**Proximity labeling (BioID) of the truncated C/EBPα p30 isoform in human NB4 leukemia cells (1 to 205 of 411)**

C/EBPα is made as a full-length p42 form and a shorter p30 form that starts at a downstream methionine and lacks the N-terminal transactivation region; p30 is associated with acute myeloid leukemia. Here p30 was fused at the C-terminus to the promiscuous biotin ligase BirA* and induced with doxycycline in NB4 acute promyelocytic leukemia cells. Biotin was supplied for 24 h, and biotinylated neighbours were purified on neutravidin beads and compared with pull-downs from cells expressing BirA* alone.

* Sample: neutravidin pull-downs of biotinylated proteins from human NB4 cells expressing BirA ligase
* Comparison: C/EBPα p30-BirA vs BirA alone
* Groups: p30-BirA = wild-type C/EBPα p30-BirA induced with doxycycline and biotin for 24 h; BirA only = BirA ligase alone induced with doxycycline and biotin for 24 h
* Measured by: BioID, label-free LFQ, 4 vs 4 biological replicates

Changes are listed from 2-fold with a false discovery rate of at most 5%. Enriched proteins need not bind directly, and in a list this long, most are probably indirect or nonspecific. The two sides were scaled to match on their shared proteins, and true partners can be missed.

Of 2948 proteins tested, 411 were enriched.

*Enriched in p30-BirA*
* CEBPA: 1300×, 4/4 agree
* CEBPE: 64×, 4/4 agree
* ZNF292: 33×, 4/4 agree
* CEBPD: 27×, 4/4 agree
* BCOR: 23×, 4/4 agree
* HOXD13: 23×, 4/4 agree
* AHDC1: 23×, 4/4 agree
* ZC3H10: 21×, 4/4 agree
* PRR12: 20×, 4/4 agree
* ARID1B: 19×, 4/4 agree
* TRERF1: 18×, 4/4 agree
* NCOA1: 18×, 4/4 agree
* SIRT1: 17×, 4/4 agree
* BCL11A: 17×, 4/4 agree
* ZSCAN21: 16×, 4/4 agree
* EBF3/EBF1: 15×, 4/4 agree
* MAX: 14×, 4/4 agree
* TFAP4: 13×, 4/4 agree
* TCF20: 13×, 4/4 agree
* FLI1: 12×, 4/4 agree
* MYB: 12×, 4/4 agree
* NCOA3: 12×, 4/4 agree
* CBFB: 12×, 4/4 agree
* ATF2: 12×, 4/4 agree
* GSE1: 12×, 4/4 agree
* ETV6: 11×, 4/4 agree
* TLE3: 11×, 4/4 agree
* DACH1: 11×, 4/4 agree
* MYBL2: 11×, 4/4 agree
* IPO7: 11×, 4/4 agree
* IKZF1: 11×, 4/4 agree
* ZNF362: 10×, 4/4 agree
* RAD54L2: 10×, 4/4 agree
* ZNF644: 10×, 4/4 agree
* MAML1: 9.3×, 4/4 agree
* ATF7: 9.3×, 4/4 agree
* DNTTIP1: 9.1×, 4/4 agree
* ARID3B: 8.8×, 4/4 agree
* ARID3A: 8.8×, 4/4 agree
* RPL36AL: 8.7×, 4/4 agree
* ZNF384: 8.7×, 4/4 agree
* RLF: 8.5×, 4/4 agree
* NCOR2: 8.5×, 4/4 agree
* NCOA2: 8.4×, 4/4 agree
* FOXP4: 8.4×, 4/4 agree
* CHD7: 8.1×, 4/4 agree
* CUX1: 7.9×, 4/4 agree
* ARID1A: 7.7×, 4/4 agree
* PTMA: 7.2×, 4/4 agree
* ZBTB21: 7×, 4/4 agree
* TCF3: 7×, 4/4 agree
* NFIL3: 6.9×, 4/4 agree
* GABPA: 6.9×, 4/4 agree
* MIDEAS: 6.9×, 4/4 agree
* JUND: 6.7×, 4/4 agree
* ZMAT2: 6.7×, 4/4 agree
* ZNF217: 6.7×, 4/4 agree
* FOSL2: 6.6×, 4/4 agree
* RREB1: 6.6×, 4/4 agree
* ZBTB40: 6.5×, 4/4 agree
* PIAS1: 6.4×, 4/4 agree
* JUNB: 6.4×, 4/4 agree
* PBX2: 6.3×, 4/4 agree
* NR2C1: 6.3×, 4/4 agree
* LCORL: 6.2×, 4/4 agree
* KMT2D: 6.2×, 4/4 agree
* FOXP1: 6.1×, 4/4 agree
* ZNF281: 6.1×, 4/4 agree
* NFRKB: 5.9×, 4/4 agree
* NR2C2: 5.9×, 4/4 agree
* LIN9: 5.8×, 4/4 agree
* ZEB2: 5.8×, 4/4 agree
* FBRSL1: 5.8×, 4/4 agree
* RARA: 5.7×, 4/4 agree
* RPL34: 5.7×, 4/4 agree
* RPA1: 5.7×, 4/4 agree
* ZNF3: 5.6×, 4/4 agree
* CHD6: 5.6×, 4/4 agree
* RBAK: 5.6×, 4/4 agree
* KDM2B: 5.6×, 4/4 agree
* GPS2: 5.5×, 4/4 agree
* MLLT6: 5.5×, 4/4 agree
* UBN2: 5.5×, 4/4 agree
* MAFG: 5.4×, 4/4 agree
* MEF2D: 5.4×, 4/4 agree
* ZNF609: 5.4×, 4/4 agree
* MNT: 5.4×, 4/4 agree
* ZNF646: 5.3×, 4/4 agree
* NACC1: 5.3×, 4/4 agree
* TBL1XR1: 5.3×, 4/4 agree
* IRF2BP2: 5.3×, 4/4 agree
* RAI1: 5.3×, 4/4 agree
* ZNF143: 5.2×, 4/4 agree
* MEF2A: 5.2×, 4/4 agree
* C15orf39: 5.1×, 4/4 agree
* NCOR1: 5.1×, 4/4 agree
* GFI1: 5.1×, 4/4 agree
* RUNX1: 5.1×, 4/4 agree
* MED15: 5.1×, 4/4 agree
* HIVEP1: 5.1×, 4/4 agree
* DPF2: 5.1×, 4/4 agree
* ZNF12: 5×, 4/4 agree
* ZKSCAN4: 5×, 4/4 agree
* USF2: 4.9×, 4/4 agree
* ZFP91: 4.9×, 4/4 agree
* NSD1: 4.9×, 4/4 agree
* JUN: 4.9×, 4/4 agree
* ZNF24: 4.9×, 4/4 agree
* ZNF316: 4.8×, 4/4 agree
* GOPC: 4.8×, 4/4 agree
* LIN54: 4.7×, 4/4 agree
* FOXK2: 4.7×, 4/4 agree
* ZNF148: 4.7×, 4/4 agree
* IPO8: 4.7×, 4/4 agree
* ZBED4: 4.6×, 4/4 agree
* ZNF629: 4.6×, 4/4 agree
* PHF21A: 4.6×, 4/4 agree
* ELF1: 4.5×, 4/4 agree
* SPEN: 4.5×, 4/4 agree
* IRF2BP1: 4.4×, 4/4 agree
* RUNX2: 4.4×, 4/4 agree
* POU2F1: 4.4×, 4/4 agree
* RFX1: 4.3×, 4/4 agree
* ARNT: 4.3×, 4/4 agree
* PHF12: 4.3×, 4/4 agree
* MAFK: 4.3×, 4/4 agree
* NIPBL: 4.3×, 4/4 agree
* KDM6A: 4.2×, 4/4 agree
* CHD9: 4.2×, 4/4 agree
* ZNF687: 4.2×, 4/4 agree
* ZBTB9: 4.1×, 4/4 agree
* KMT2C: 4.1×, 4/4 agree
* MAZ: 4.1×, 4/4 agree
* SAP130: 4.1×, 4/4 agree
* WIZ: 4×, 4/4 agree
* ARK2N: 4×, 4/4 agree
* BACH1: 4×, 4/4 agree
* STAG1: 4×, 4/4 agree
* GMEB2: 4×, 4/4 agree
* NCOA6: 4×, 4/4 agree
* BICRA: 3.9×, 4/4 agree
* BCORL1: 3.9×, 4/4 agree
* ZBTB14: 3.9×, 4/4 agree
* TRIM24: 3.9×, 4/4 agree
* JMJD1C: 3.9×, 4/4 agree
* ZNF131: 3.8×, 4/4 agree
* FOSL1: 3.8×, 4/4 agree
* ZNF655: 3.8×, 4/4 agree
* PPIL2: 3.7×, 4/4 agree
* UBN1: 3.7×, 4/4 agree
* ZBTB10: 3.7×, 4/4 agree
* THOC7: 3.7×, 4/4 agree
* SMARCE1: 3.7×, 4/4 agree
* ZKSCAN3: 3.7×, 4/4 agree
* EHMT2: 3.7×, 4/4 agree
* ZNF691: 3.7×, 4/4 agree
* CIC: 3.7×, 4/4 agree
* ZNF174: 3.6×, 4/4 agree
* ZNF8: 3.6×, 4/4 agree
* NAP1L1: 3.6×, 4/4 agree
* ZMYND8: 3.6×, 4/4 agree
* ESS2: 3.6×, 4/4 agree
* RCOR3: 3.6×, 4/4 agree
* ZMYM4: 3.5×, 4/4 agree
* PPIL1: 3.5×, 4/4 agree
* GABPB1: 3.5×, 4/4 agree
* SMARCC1: 3.5×, 4/4 agree
* VEZF1: 3.5×, 4/4 agree

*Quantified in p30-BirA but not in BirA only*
* IKZF3: 4/4 replicates
* ZBTB34: 4/4 replicates
* ZNF48: 4/4 replicates
* PITX1: 4/4 replicates
* NOL4L: 4/4 replicates
* ZMIZ2: 4/4 replicates
* NACC2: 4/4 replicates
* ZBTB1: 4/4 replicates
* HOXA13: 4/4 replicates
* ELF4: 4/4 replicates
* PYGO2: 4/4 replicates
* BCL9: 4/4 replicates
* ZSCAN30: 4/4 replicates
* BAZ2B: 4/4 replicates
* TCF7L2: 4/4 replicates
* MRNIP: 4/4 replicates
* E4F1: 4/4 replicates
* MSRB3: 4/4 replicates
* ZFP64: 4/4 replicates
* ZNF710: 4/4 replicates
* UVSSA: 4/4 replicates
* ETV5: 4/4 replicates
* CBFA2T3: 4/4 replicates
* E2F8: 4/4 replicates
* HHEX: 4/4 replicates
* DCUN1D5: 4/4 replicates
* RAB35: 4/4 replicates
* HOXC10: 4/4 replicates
* KLF3: 4/4 replicates
* AASDH: 4/4 replicates
* INO80E: 4/4 replicates
* REV3L: 4/4 replicates
* ZNF286A/ZNF286B: 4/4 replicates
* ZNF407: 4/4 replicates
* MAML2: 4/4 replicates
* ZNF813: 4/4 replicates
* ZNF106: 4/4 replicates

The enriched proteins are almost all nuclear regulators of transcription, including C/EBPε and C/EBPδ, the BCL-6 corepressor BCOR, the BAF subunit ARID1B, NCOA1, and the haematopoietic transcription factors MYB, FLI1 and ETV6. Because p30 lacks the N-terminal region, its neighbours can differ from those of full-length C/EBPα, and proximity labeling does not distinguish direct binders from nearby proteins.